## Homo sapiens B3KRM2, Serine/threonine-protein phosphatase

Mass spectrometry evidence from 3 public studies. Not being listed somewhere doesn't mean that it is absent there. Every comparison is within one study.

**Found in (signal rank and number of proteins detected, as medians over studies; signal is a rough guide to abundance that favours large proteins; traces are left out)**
- gingival fibroblasts (Homo sapiens with Human alphaherpesvirus 1)  rank 790 of 5200 (1 study)
- craniopharyngioma  rank 970 of 5300 (1 study)
- T2 cells  rank 2600 of 4700 (1 study)